# fws (Conserved oligomeric Golgi complex subunit 5) in Drosophila melanogaster

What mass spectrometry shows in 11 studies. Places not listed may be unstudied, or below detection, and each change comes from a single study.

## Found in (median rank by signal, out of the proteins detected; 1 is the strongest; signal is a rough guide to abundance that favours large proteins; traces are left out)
- prepupa  rank 2300 of 6900 (1 study)
- S2R+ cells  rank 1900 of 4200 (1 study)
- midgut  rank 1600 of 2400 (1 study)
- preblastoderm embryo extract  rank 1700 of 2500 (1 study)
- testis  rank 2700 of 5700 (1 study)
- larva  rank 2800 of 5100 (2 studies, 2400 to 3200)
- head  rank 4300 of 6200 (2 studies, 3700 to 4800)

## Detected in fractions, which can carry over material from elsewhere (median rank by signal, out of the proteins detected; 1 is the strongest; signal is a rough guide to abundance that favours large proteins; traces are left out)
- S2 cells, lipid droplets  rank 1100 of 4100 (1 study)

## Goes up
- P. entomophila infection (16 h) vs uninfected [dissected guts of adult female Drosophila melanogaster]: 1.7x (n=5)

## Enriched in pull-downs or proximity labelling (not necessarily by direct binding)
- active TurboID-Rab2 Q65L vs inactive TurboID-Rab2 S20N [streptavidin pull-downs of biotinylated proteins from flies with pan-neuronal expression of TurboID-Rab2]: 3.2x (n=4)